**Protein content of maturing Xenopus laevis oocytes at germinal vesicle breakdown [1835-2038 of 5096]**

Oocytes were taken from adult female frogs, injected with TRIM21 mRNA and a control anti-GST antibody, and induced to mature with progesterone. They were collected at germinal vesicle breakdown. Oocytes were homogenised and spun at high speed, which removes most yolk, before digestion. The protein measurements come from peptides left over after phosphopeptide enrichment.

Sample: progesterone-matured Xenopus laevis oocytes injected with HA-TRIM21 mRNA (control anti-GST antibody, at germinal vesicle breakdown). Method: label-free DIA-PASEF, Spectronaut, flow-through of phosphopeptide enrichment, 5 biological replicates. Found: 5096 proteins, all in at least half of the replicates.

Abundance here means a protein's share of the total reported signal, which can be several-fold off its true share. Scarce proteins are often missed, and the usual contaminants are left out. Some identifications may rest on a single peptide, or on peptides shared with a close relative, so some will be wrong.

ddx43.L (RNA helicase): 60 ppm; cope.S (Coatomer subunit epsilon): 60 ppm; thul16.S (Proteasomal ATPase-associated factor 1): 60 ppm; smarcc1.L (SWI/SNF related, matrix associated, actin dependent regulator of chromatin, subfamily c, member 1 L homeolog): 60 ppm; rnaseh2a.L (Ribonuclease): 60 ppm; syngr1.L (Synaptogyrin 1 L homeolog isoform X1): 60 ppm; hnrnpa0.S (Heterogeneous nuclear ribonucleoprotein A0 S homeolog): 60 ppm; septin11.S (Septin-11): 60 ppm; dlgap5.S (Disks large-associated protein 5 isoform X2): 59 ppm; XELAEV_18019056mg (Calreticulin): 59 ppm; ap2s1.L (AP complex subunit sigma): 59 ppm; XELAEV_18015284mg (Ribosomal protein S6 kinase): 59 ppm; XELAEV_18005180mg (O-phosphoseryl-tRNA(Sec) selenium transferase): 59 ppm; atxn3.S (ubiquitinyl hydrolase 1): 59 ppm; XELAEV_18032011mg (V-type proton ATPase subunit H): 59 ppm; XELAEV_18046685mg (HID1 domain containing): 59 ppm; XELAEV_18015005mg (RAB interacting factor): 59 ppm; srpk1.S (non-specific serine/threonine protein kinase): 59 ppm.
XELAEV_18027206mg (Sorting nexin-3): 59 ppm; rtn4.L (Reticulon): 59 ppm; cltc.L (Clathrin heavy chain): 59 ppm; fam151b.L (Uncharacterized protein LOC100137669 isoform X1): 59 ppm; trmt2a.S (tRNA (uracil(54)-C(5))-methyltransferase): 59 ppm; pdia5.S (protein disulfide-isomerase): 59 ppm; sult2b1.S (Sulfotransferase): 58 ppm; hyou1.L (Hypoxia up-regulated protein 1): 58 ppm; wars1.L (Tryptophan--tRNA ligase, cytoplasmic): 58 ppm; ruvbl1.L (RuvB-like helicase): 58 ppm; XELAEV_18032951mg (EF-hand domain-containing protein): 58 ppm; ncdn (Neurochondrin): 58 ppm; naa50 (N-alpha-acetyltransferase 50): 58 ppm; MGC115504 (inorganic diphosphatase): 58 ppm; nup50.S (RanBD1 domain-containing protein): 58 ppm; rab14.S (Ras-related protein Rab-14): 58 ppm; mrpl17.S (Large ribosomal subunit protein bL17m): 58 ppm; med20 (Mediator of RNA polymerase II transcription subunit 20): 58 ppm.
acot7.L (Cytosolic acyl coenzyme A thioester hydrolase isoform X3): 58 ppm; atp6v0d1.L (V-type proton ATPase subunit): 58 ppm; MGC78958 (Ribonucleoside-diphosphate reductase subunit M2): 58 ppm; myef2.L (Myelin expression factor 2 L homeolog isoform X2): 58 ppm; arih1.S (RBR-type E3 ubiquitin transferase): 58 ppm; usp10-b (Ubiquitin carboxyl-terminal hydrolase 10-B): 58 ppm; eif2d.S (Ligatin): 58 ppm; edc4.S (Enhancer of mRNA-decapping protein 4): 58 ppm; XELAEV_18018580mg (Condensin complex subunit 2): 58 ppm; XELAEV_18008620mg (Dynactin subunit 3): 58 ppm; vps33b.L (Vacuolar protein sorting-associated protein 33B): 57 ppm; gins4 (DNA replication complex GINS protein SLD5): 57 ppm; vps13c.L (Vacuolar protein sorting-associated protein 13C isoform X2): 57 ppm; phb2.S (Prohibitin): 57 ppm; ipo7.L (Importin 7 L homeolog): 57 ppm; cpox.L (coproporphyrinogen oxidase): 57 ppm; tacc3.L (Transforming acidic Coiled-coil containing protein 3 L homeolog isoform X1): 57 ppm; XELAEV_18026758mg (Sulfotransferase): 57 ppm.
unc45a.L (Protein unc-45 homolog A isoform X2): 57 ppm; taf2.L (Transcription initiation factor TFIID subunit 2): 57 ppm; lasp1.S (LIM and SH3 domain protein 1): 57 ppm; tf-a (Serotransferrin-A): 57 ppm; MGC68458 (4-aminobutyrate aminotransferase, mitochondrial): 57 ppm; tnpo3.L (Transportin-3 isoform X2): 57 ppm; ssr4.L (Translocon-associated protein subunit delta): 57 ppm; hsbp1.L (Heat shock factor binding protein 1 L homeolog isoform X1): 57 ppm; katnal1.L (Multifunctional fusion protein): 56 ppm; XELAEV_18004444mg (Glucosidase 2 subunit beta): 56 ppm; ppm1a.S (Protein phosphatase 1A): 56 ppm; MGC147631.L (Acyl-CoA dehydrogenase (3J649) L homeolog isoform X1): 56 ppm; LOC108718258 (Syndecan): 56 ppm; map4k4.L (non-specific serine/threonine protein kinase): 56 ppm; braf.S (non-specific serine/threonine protein kinase): 56 ppm; XELAEV_18005086mg (GrpE protein homolog): 56 ppm; LOC108703954 (Interferon-induced very large GTPase 1 isoform X1): 56 ppm; reep6.L (Receptor expression-enhancing protein): 56 ppm.
cfap20 (Cilia- and flagella-associated protein 20): 56 ppm; XELAEV_18030704mg (Nucleolar GTP-binding protein 1): 56 ppm; abhd10.L (Palmitoyl-protein thioesterase ABHD10, mitochondrial): 56 ppm; hpf1.L (Histone PARylation factor 1): 56 ppm; ppox.L (Protoporphyrinogen oxidase): 56 ppm; sptan1.L (Spectrin alpha chain, non-erythrocytic 1 isoform X2): 56 ppm; tkt.S (Transketolase): 56 ppm; ddx20.L (RNA helicase): 56 ppm; arhgap18.L (Rho GTPase activating protein 18 L homeolog isoform X2): 56 ppm; rnaseh2b (Ribonuclease H2 subunit B): 56 ppm; appl1.L (Adaptor protein, phosphotyrosine interacting with PH domain and leucine zipper 1 L homeolog): 56 ppm; tsc1.S (Hamartin isoform X5): 56 ppm; endou-b (Poly(U)-specific endoribonuclease-B): 55 ppm; LOC108695484 (Plectin-like isoform X17): 55 ppm; ptgr3.L (Zinc binding alcohol dehydrogenase domain containing 2 L homeolog isoform X1): 55 ppm; XELAEV_18014885mg (Bystin): 55 ppm; ppil1.L (Peptidyl-prolyl cis-trans isomerase): 55 ppm; XELAEV_18022120mg (Calpain-1 catalytic subunit): 55 ppm.
eci2.L (Enoyl-CoA delta isomerase 2 L homeolog isoform X1): 55 ppm; XELAEV_18043499mg (Rae1 protein homolog): 55 ppm; LOC121393891 (Kinesin-like protein KIF28P): 55 ppm; nbn.L (Nibrin): 55 ppm; LOC108717885 (mitogen-activated protein kinase kinase kinase): 55 ppm; fubp1.L (Far upstream element (FUSE) binding protein 1 L homeolog isoform 2): 55 ppm; hyi (Putative hydroxypyruvate isomerase): 55 ppm; XELAEV_18008052mg (Aminopeptidase): 55 ppm; LOC108700938 (ATP synthase subunit epsilon, mitochondrial): 55 ppm; chchd7 (Coiled-coil-helix-coiled-coil-helix domain-containing protein 7): 55 ppm; XELAEV_18020870mg (V-ATPase 14 kDa subunit): 55 ppm; ntan1.L (N-terminal asparagine amidase L homeolog isoform X1): 55 ppm; api5-b (Apoptosis inhibitor 5-B): 55 ppm; trmt12.L (tRNA wybutosine-synthesizing protein 2 homolog): 55 ppm; XELAEV_18027346mg (Glutamate--cysteine ligase): 55 ppm; ctbp2 (C-terminal-binding protein 2): 55 ppm; aprt.L (Adenine phosphoribosyltransferase): 55 ppm; lbhd1.S (Uncharacterized protein C11orf98): 55 ppm.
XELAEV_18036564mg (Cytochrome c oxidase subunit): 55 ppm; ssbp1-a (Single-stranded DNA-binding protein 1-A, mitochondrial): 55 ppm; XELAEV_18005751mg (Eukaryotic translation initiation factor 4E): 55 ppm; focad.L (Focadhesin isoform X1): 55 ppm; pbdc1.S (Polysaccharide biosynthesis domain-containing protein): 54 ppm; dpcd (Protein DPCD): 54 ppm; aldh3a2.S (Aldehyde dehydrogenase): 54 ppm; gtpbp10 (GTP-binding protein 10): 54 ppm; atp8b3.L (Phospholipid-transporting ATPase): 54 ppm; vps26a-a (Vacuolar protein sorting-associated protein 26A-A): 54 ppm; stard15.L (START domain-containing protein): 54 ppm; btaf1.L (TATA-binding protein-associated factor 172): 54 ppm; syncrip.S (Synaptotagmin binding cytoplasmic RNA interacting protein S homeolog isoform X6): 54 ppm; arsh.L (Arylsulfatase family member H L homeolog isoform X2): 54 ppm; esrp1 (Epithelial splicing regulatory protein 1): 54 ppm; kif13b.L (Kinesin 13B): 54 ppm; ywhab-b (14-3-3 protein beta/alpha-B): 54 ppm; mre11 (Double-strand break repair protein MRE11): 54 ppm.
ppp4r1.L (Serine/threonine-protein phosphatase 4 regulatory subunit 1 isoform X3): 54 ppm; iscu.S (Iron-sulfur cluster assembly scaffold protein IscU isoform X1): 54 ppm; nup214.L (Nucleoporin 214 L homeolog): 54 ppm; ptbp1.L (Polypyrimidine tract-binding protein 1): 53 ppm; XELAEV_18009743mg (ATP synthase subunit e, mitochondrial): 53 ppm; hagh.L (Hydroxyacylglutathione hydrolase, mitochondrial): 53 ppm; rabggta.L (Geranylgeranyl transferase type-2 subunit alpha): 53 ppm; nckipsd.S (NCK interacting protein with SH3 domain S homeolog isoform X1): 53 ppm; rfc1.L (Replication factor C subunit 1): 53 ppm; hnrnpdl-a (Heterogeneous nuclear ribonucleoprotein D-like-A): 53 ppm; XELAEV_18047936mg (Ras-related GTP-binding protein): 53 ppm; XELAEV_18029122mg (Nucleoporin Nup43): 53 ppm; galm.L (Aldose 1-epimerase): 53 ppm; hnrnpm.L (Heterogeneous nuclear ribonucleoprotein M isoform X1): 53 ppm; trip13.L (Pachytene checkpoint protein 2 homolog): 53 ppm; ltv1 (Protein LTV1 homolog): 53 ppm; fbp2.L (Fructose-1,6-bisphosphatase isozyme 2): 53 ppm; eif3k (Eukaryotic translation initiation factor 3 subunit K): 53 ppm.
spryd4.S (B30.2/SPRY domain-containing protein): 53 ppm; exoc4.L (Exocyst complex component Sec8): 53 ppm; qng1.L (Queuosine 5'-phosphate N-glycosylase/hydrolase): 53 ppm; timm13-a (Mitochondrial import inner membrane translocase subunit Tim13-A): 53 ppm; tjp1.S (Tight junction protein ZO-1 isoform X6): 53 ppm; pole.L (DNA polymerase epsilon catalytic subunit): 53 ppm; cluh.L (Clustered mitochondria protein homolog): 53 ppm; csn2 (COP9 signalosome complex subunit 2): 53 ppm; plekhm2.S (Pleckstrin homology domain-containing family M member 2 isoform X1): 53 ppm; chmp1b (Charged multivesicular body protein 1b): 53 ppm; gins1 (DNA replication complex GINS protein PSF1): 53 ppm; XELAEV_18031021mg (2-hydroxyacyl-CoA lyase 1): 53 ppm; mrpl35.L (Large ribosomal subunit protein bL35m): 53 ppm; pmpca.L (Alpha-MPP): 53 ppm; lrrc20.L (Leucine-rich repeat-containing protein 20): 52 ppm; XELAEV_18018495mg (Fumarylacetoacetase): 52 ppm; XELAEV_18033331mg (Charged multivesicular body protein 5): 52 ppm; XELAEV_18007341mg (Tetratricopeptide repeat protein 5 OB fold domain-containing protein): 52 ppm.
rabep2.L (Rab GTPase-binding effector protein 2): 52 ppm; XELAEV_18012631mg (Palmitoyl-protein thioesterase 1): 52 ppm; LOC733390 (Large ribosomal subunit protein mL37): 52 ppm; LOC108701567 (Uncharacterized protein C7orf50 homolog isoform X1): 52 ppm; timm8a (Mitochondrial import inner membrane translocase subunit Tim8 A): 52 ppm; gla.S (Alpha-galactosidase): 52 ppm; dync2h1.L (Cytoplasmic dynein 2 heavy chain 1): 52 ppm; mrpl24 (Large ribosomal subunit protein uL24m): 52 ppm; eif5.S (Eukaryotic translation initiation factor 5): 52 ppm; grsf1.S (G-rich RNA sequence binding factor 1 S homeolog): 52 ppm; wdr54.L (WD repeat domain 54 L homeolog isoform X1): 52 ppm; snrpa1.L (U2 small nuclear ribonucleoprotein A'): 52 ppm; camk2d.S (calcium/calmodulin-dependent protein kinase): 52 ppm; tnpo3.S (Transportin 3 S homeolog isoform X1): 52 ppm; XELAEV_18031911mg (Serine/threonine-protein kinase RIO3): 52 ppm; LOC108699967 (Ubiquitin-like protein 4A): 52 ppm; ist1.L (IST1 homolog): 52 ppm; csk.L (Tyrosine-protein kinase): 52 ppm.
ift27.L (Intraflagellar transport 27 L homeolog isoform X1): 51 ppm; mecr.S (Enoyl-[acyl-carrier-protein] reductase, mitochondrial): 51 ppm; pccb.S (Propionyl-CoA carboxylase beta chain, mitochondrial): 51 ppm; cnpy1.L (protein canopy homolog 1-like): 51 ppm; XELAEV_18035743mg (Uncharacterized protein): 51 ppm; snx9.S (Sorting nexin): 51 ppm; pabpc1l.L (Polyadenylate-binding protein): 51 ppm; XELAEV_18034646mg (Large ribosomal subunit protein mL43): 51 ppm; khdrbs1.S (KH domain-containing, RNA-binding, signal transduction-associated protein 1 isoform X1): 51 ppm; XELAEV_18009263mg (SWI/SNF-related matrix-associated actin-dependent regulator of chromatin subfamily A member 5): 51 ppm; selenoo.L (Selenoprotein O): 51 ppm; XELAEV_18021930mg (Nuclear pore complex protein Nup160): 51 ppm; LOC121399394 (Coronin): 51 ppm; tbc1d23 (TBC1 domain family member 23): 51 ppm; nudt19 (Acyl-coenzyme A diphosphatase NUDT19): 51 ppm; vdac3.L (Voltage-dependent anion-selective channel protein 3): 51 ppm; mrpl3.S (Large ribosomal subunit protein uL3m): 51 ppm; xrcc5.L (X-ray repair cross-complementing protein 5): 51 ppm.
mrps7 (Small ribosomal subunit protein uS7m): 50 ppm; pus1.S (tRNA pseudouridine synthase A): 50 ppm; poglut1.L (Protein O-glucosyltransferase 1 isoform X2): 50 ppm; grn.L (Granulin L homeolog precursor): 50 ppm; tubb4b.S (Tubulin beta chain): 50 ppm; LOC108700478 (Glia maturation factor): 50 ppm.